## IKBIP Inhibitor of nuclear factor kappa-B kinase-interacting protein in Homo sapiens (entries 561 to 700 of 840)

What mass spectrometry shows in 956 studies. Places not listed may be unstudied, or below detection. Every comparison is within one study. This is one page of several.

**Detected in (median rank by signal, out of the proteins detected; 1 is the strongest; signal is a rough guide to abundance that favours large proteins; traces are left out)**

* blastocyst: #3900 of 5800 (1 study)
* lymphoma cell lines: #4900 of 9100 (1 study)
* kidney tubulointerstitium: #4200 of 6800 (1 study)
* exocrine pancreas: #3900 of 5800 (2 studies, 3300 to 4600)
* MEG-01 cells: #4500 of 7300 (2 studies, 4300 to 4600)
* iPSC-derived neuronal cells: #4600 of 7600 (1 study)
* skin tumor: #4300 of 6500 (1 study)
* CD34+ hematopoietic stem/progenitor cells: #4600 of 7000 (1 study)
* pancreatic islets: #4800 of 6900 (1 study)
* LS1034 cells: #5300 of 7900 (1 study)
* LS180 cells: #6400 of 11000 (1 study)
* MM.1S cells: #5800 of 8300 (1 study)

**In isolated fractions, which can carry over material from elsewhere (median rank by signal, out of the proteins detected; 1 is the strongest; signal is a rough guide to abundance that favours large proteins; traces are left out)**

* fibroblasts, mitochondria: #100 of 2300 (1 study)
* HEK293T cells, REEP5-positive ER membrane vesicles: #140 of 3700 (1 study)
* IMR-90 cells, soluble fraction: #250 of 7100 (1 study)
* MRC-5 cells, membranes: #160 of 2800 (1 study)
* glioblastoma cells, mitochondria-associated membranes: #290 of 7500 (1 study)
* trophectoderm stem cells, nanovesicles: #160 of 2100 (1 study)
* iPSC-derived cardiac fibroblast matrix, decellularized extracellular matrix: #260 of 5700 (1 study)
* lung adenocarcinoma cell lines, membranes: #170 of 2200 (1 study)
* fibroblasts, organelles: #300 of 6700 (1 study)
* fibroblasts, organelles (Homo sapiens with Murine respirovirus): #320 of 6700 (1 study)
* myoblasts, membranes: #230 of 3000 (1 study)
* metastatic melanoma tissue, extracellular vesicles: #340 of 6000 (1 study)
* HEK293T cells, SEC61b-positive ER membrane vesicles: #180 of 1700 (1 study)
* MDA-MB-231 cells, membranes: #320 of 4300 (1 study)
* IMR-90 cells, lysosomes: #190 of 1300 (1 study)
* fibroblasts, mitochondria-enriched membranes: #300 of 3100 (1 study)
* fibroblasts, nucleus: #460 of 6600 (1 study)
* fibroblasts, nucleus (Homo sapiens with Murine respirovirus): #460 of 6600 (1 study)
* engineered vascular tissue, soluble extract: #520 of 8100 (1 study)
* A549 cells, early endosomes (Homo sapiens with Influenza A virus): #600 of 7400 (1 study)
* HUVEC, extracellular matrix deposit: #300 of 1700 (1 study)
* umbilical vein endothelial cells, mitochondria (Homo sapiens with Acinetobacter baumannii): #380 of 2600 (1 study)
* BJ fibroblasts, protein aggregates: #300 of 1500 (1 study)
* BEAS-2B cells, cytoplasm: #490 of 3800 (1 study)
* dermal fibroblasts, extracellular matrix: #310 of 1400 (1 study)
* IMR-90 cells, insoluble fraction: #700 of 7300 (1 study)
* Huh7 cells, cytoplasm: #660 of 5700 (1 study)
* myeloma plasma cells, cell surface: #400 of 2000 (1 study)
* RPE1 cells, DNA-protein cross-links: #430 of 2200 (1 study)
* HEK293 cells, mitochondria: #660 of 5200 (4 studies, 180 to 770)
* trophectoderm stem cells, cell surface: #290 of 1000 (1 study)
* breast cancer bone metastatic cells, Dact1 condensates: #310 of 1100 (1 study)
* adipocytes, mitochondria: #430 of 2000 (1 study)
* A549 cells, late endosomes (Homo sapiens with Influenza A virus): #840 of 7200 (1 study)
* PC-3 cells, membranes: #690 of 4600 (1 study)
* N/TERT keratinocytes, cell surface: #560 of 2800 (1 study)
* HEK293T cells, lysosomes: #560 of 2700 (1 study)
* umbilical vein endothelial cells, mitochondria: #590 of 2900 (1 study)
* MDA-MB-231 cells, nucleus: #790 of 4600 (1 study)
* U2OS cells, mitochondria-enriched membranes: #740 of 3900 (1 study)
* U2OS cells, mitochondria: #550 of 2100 (1 study)
* virions (Human betaherpesvirus 5 with Homo sapiens): #670 of 2800 (1 study)
* SH-SY5Y cells, extracellular neuromelanin-like granules: #560 of 1900 (1 study)
* rhabdomyosarcoma cells, membranes: #860 of 4500 (1 study)
* NB-EBC1 cells, plasma membrane: #950 of 5000 (1 study)
* HAP1 cells, nucleus: #610 of 2100 (1 study)
* foreskin fibroblasts, cytoplasm: #1000 of 5900 (1 study)
* HAP1 cells, mitochondria: #710 of 2700 (1 study)
* LAPC-4 cells, extracellular vesicles: #1100 of 5600 (1 study)
* SK-N-AS cells, plasma membrane: #990 of 4400 (1 study)
* engineered vascular tissue, ECM-enriched extract (guanidine): #1300 of 7800 (1 study)
* BEAS-2B cells, nucleus: #910 of 3600 (1 study)
* HEK293T cells, mitochondria: #860 of 2900 (1 study)
* vascular smooth muscle cells, extracellular vesicles: #1100 of 3900 (1 study)
* Huh7 cells, nucleus: #1100 of 4200 (1 study)
* SH-SY5Y cells, plasma membrane: #1200 of 4600 (1 study)
* RPE1 cells, chromatin: #1200 of 4600 (1 study)
* neuroblastoma xenograft, plasma membrane: #1300 of 4400 (1 study)
* NBL-S cells, plasma membrane: #1400 of 4800 (1 study)
* HEK293T cells, microsomes: #1600 of 6400 (1 study)
* SK-N-BE(2)-C cells, plasma membrane: #1500 of 4900 (1 study)

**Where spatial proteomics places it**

* endoplasmic reticulum: MRC-5 cells, HFFF2 cells, U2OS cells, liver, HEK293 cells, SGBS adipocytes, THP-1 cells, iNeurons, CFBE41o- cells, A549 cells

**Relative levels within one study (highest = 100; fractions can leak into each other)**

* kidney cancer cell lines 100, pleura cancer cell lines 77, thyroid cancer cells 76, soft tissue cancer cell lines 70, down to prostate cancer cell lines 10
* hCMEC/D3 cells crude membranes 100, hCMEC/D3 cells plasma membrane 62, HBMEC/ciB cells crude membranes 48, HBMEC/ciB cells plasma membrane 29
* BT-549 cells 100, HCC1569 cells 49, HCC1937 cells 31, HCC1954 cells 30, down to SK-BR-3 cells 15
* CAL-51 cells 100, MDA-MB-157 cells 92, HCC38 cells 54, BT-20 cells 50, down to T47D cells 29
* MDA-MB-231 cells 100, BT-549 cells 73, SUM185PE cells 37, HCC1937 cells 34, down to HCC1599 cells 22
* hepatic stellate cells 100, liver sinusoidal endothelial cells 59, Kupffer cells 12, hepatocytes 1
* foreskin fibroblasts 100, embryoid bodies 20, induced pluripotent stem cells 12
* RKO cells 100, induced pluripotent stem cells 77, HT-29 cells 31
* foreskin fibroblasts 100, embryoid bodies 26, embryonic stem cells 19
* foreskin fibroblasts 100, embryoid bodies 18, embryonic stem cells 16
* ACHN cells 100, Caki-1 cells 60, Caki-2 cells 25, ECRF24 cells 23, down to A-498 cells 8
* SIG-M5 cells 100, HL-60 cells 94, OCI-AML2 cells 71, ML-2 cells 64, down to RS4;11 cells 3
* SK-MEL-3 cells 100, RPMI-7951 cells 51, G-361 cells 44, SH-4 cells 24, down to A375 cells 9
* SEM cells 100, Kasumi-10 cells 77, Kasumi-2 cells 76, CCRF-SB cells 73, down to COG-LL-402h cells 20
* SU.86.86 cells 100, TT cells 49, KYSE-270 cells 48, COR-L24 cells 20
* foreskin fibroblasts 100, 2102Ep cells 48
* iPSC-derived endothelial cells 100, HUVEC 78, induced pluripotent stem cells 6
* fractions of trophectoderm stem cells: nanovesicles 100, whole 21, extracellular vesicles 7
* SK-N-AS cells 100, CAL-33 cells 69, HEK293T cells 66, Jurkat cells 21
* RPE1 cells 100, U2OS cells 81, HEK293T cells 31, HCT116 cells 24
* SNU-387 cells 100, HLF cells 59, HepG2 cells 55, SNU-182 cells 52, down to HuH-1 cells 12
* BLM cells 100, LPS141 cells 66, SK-MEL-2 cells 53, NCI-H2030 cells 47, down to Jurkat cells 10
* AsPC-1 cells 100, PANC-1 cells 28, SW1990 cells 27, MIA PaCa-2 cells 16, down to Panc 10.05 cells 4
* HepG2 cells 100, U2OS cells 81, A549 cells 81, GAMG cells 64, down to Jurkat cells 1
* SNU-387 cells 100, HLF cells 60, HepG2 cells 55, SNU-182 cells 52, down to HuH-1 cells 12
* astrocytes 100, GIN28 cells 74, GIN8 cells 60, GIN31 cells 47
* SK-OV-3 cells 100, JHOC-5 cells 92, IGROV1 cells 48, ES-2 cells 42, down to NIH:OVCAR-3 cells 13
* fractions of HEK293T cells: REEP5-positive ER membrane vesicles 100, microsomes 6, whole 3
* fractions of HEK293T cells: SEC61b-positive ER membrane vesicles 100, microsomes 7, whole 3
* fractions of MDA-MB-231 cells: motile vesicles 100, large extracellular vesicles 54, blebbisomes 49, small extracellular vesicles 1

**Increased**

* 6 Gy irradiation (48 h) vs untreated, in PBRM1 knockout cells, in human 1BR3-hTERT immortalized fibroblasts: 1.3x (n=2)
* riboflavin-deficient vs 1 µM riboflavin medium, 144 h, in human A375 melanoma cells: 1.5x (n=5)
* BRAF-inhibitor-resistant A375R vs parental A375, both DMSO-treated, in BRAF-inhibitor-resistant human A375R melanoma cells selected with PLX4032 vs human A375 melanoma cells: 1.5x (n=4)
* cisplatin vs dimethylformamide vehicle, in human A549 lung carcinoma cells: 1.6x (n=5)
* adrenocortical tumour vs normal adrenal tissue, in adrenal gland tissue from children: 1.6x (n=32)
* osteogenic induction for 14 days vs growth medium (day 0), mock control cells, in human ASC/TERT1 adipose-derived mesenchymal stem cells carrying an empty vector: 1.7x (n=3)
* EBV infection (2 days) vs uninfected, in primary B cells isolated from human peripheral blood and cultured: 3.1x (n=3)
* EBV infection (4 days) vs uninfected, in primary B cells isolated from human peripheral blood and cultured: 3x (n=3)
* EBV infection (7 days) vs uninfected, in primary B cells isolated from human peripheral blood and cultured: 2.4x (n=3)
* EBV infection (14 days) vs uninfected, in primary B cells isolated from human peripheral blood and cultured: 2.5x (n=3)
* EBV infection (28 days) vs uninfected, in primary B cells isolated from human peripheral blood and cultured: 2.6x (n=3)
* ML-792 (SUMOi) vs DMSO, 24 h after induction, in chromatin fraction of human BLaER1 cells: 3.3x (n=3)
* ARDS vs healthy control, in sorted CD14++CD16- classical blood monocytes of adults: 32x (n=4)
* adipogenic differentiation (14 days) vs undifferentiated, in human bone marrow-derived mesenchymal stromal cells expanded in culture: 2.5x (n=5)
* colon tumour vs non-tumour mucosa, in extracellular vesicles isolated from the interstitium of human colon tissue: 2.1x (n=10)
* colorectal cancer vs adenoma, in colorectal carcinoma tissue vs colorectal adenoma tissue: 1.9x (n=30)
* STM METTL3 inhibitor vs DMSO, in cultured human cells: 1.4x (n=4)
* embryoid bodies vs iPSCs, in embryoid bodies differentiated from human hi12 iPSCs vs human hi12 induced pluripotent stem cells: 1.6x (n=3)
* YRDC knockdown vs control knockdown, both in high threonine medium, in human GSC456 glioblastoma stem cells: 1.7x (n=4)
* chloroquine vs untreated, in human Hap1 cells: 1.5x (n=2)
* gefitinib-resistant HCC827/GR vs parental HCC827, in human HCC827 lung adenocarcinoma cells: 4.2x (n=3)
* CSC-enriched spheroids in serum-free 3D culture vs adherent parental cells in serum-containing medium, in human HCT116 colorectal cancer cells: 9x (n=3)
* MRPS27 knockout vs wild type, in human HEK293 cells: 1.9x (n=4)
* chronic heat stress 39 °C for 4 days vs 37 °C, wild type, in human HEK293T cells: 2.6x (n=3)
* chronic heat stress 39 °C for 4 days vs 37 °C, Hsp90α knockout, in human HEK293T cells: 2.8x (n=3)
* chronic heat stress 39 °C for 4 days vs 37 °C, Hsp90β knockout, in human HEK293T cells: 2.2x (n=3)
* 14 days on 2D polystyrene vs day 0, in CD34-positive hematopoietic stem cells from mobilized peripheral blood of healthy donors, expanded in vitro: 1.7x (n=4)
* 14 days on 3D PDMS scaffolds vs day 0, in CD34-positive hematopoietic stem cells from mobilized peripheral blood of healthy donors, expanded in vitro: 1.7x (n=4)
* PNPLA3-I148M vs wild-type PNPLA3, in human Hep3B hepatoma cells with endogenous PNPLA3 (HiBiT-tagged): 1.4x (n=8)
* serum-free substitute vs fetal bovine serum at seeding, 2 weeks culture, in 3D spheroids of primary human hepatocytes: 1.6x (n=4)
* vaccinia virus infection (18 h) vs mock, in human HFFF-TERT fibroblasts, cell-surface glycoprotein enrichment: 1.9x (n=2)
* miR-940 overexpression vs control pre-miR transfection, in human HT-1080 fibrosarcoma cells: 1.5x (n=4)
* PHD2 and GSTP1 double knockout vs control, in human HT29 colorectal cancer cells: 1.7x (n=3)
* MERS-CoV infection (24 h) vs mock, in human Huh7 hepatoma cells: 1.3x (n=3)
* replicative senescent vs proliferative, both ATP-supplemented, in NP-40-insoluble fraction of human IMR90 lung fibroblasts: 1.5x (n=4)
* induced hepatocytes vs iPSCs, both control, in induced hepatocytes differentiated from human iPSCs in culture vs human induced pluripotent stem cells: 4.6x (n=5)